## Putative 14-3-3 protein (CTHT_0054410), Chaetomium thermophilum

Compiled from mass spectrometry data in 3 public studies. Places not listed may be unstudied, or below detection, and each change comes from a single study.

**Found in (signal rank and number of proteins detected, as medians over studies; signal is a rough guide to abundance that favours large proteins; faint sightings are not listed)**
cultured cells; #62 of 5000 (1 study)
mycelium; #78 of 3700 (1 study)

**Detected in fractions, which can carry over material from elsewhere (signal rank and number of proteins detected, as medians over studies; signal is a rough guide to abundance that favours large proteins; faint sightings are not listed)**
cultured cells, high-molecular-weight SEC fractions; #180 of 3000 (1 study)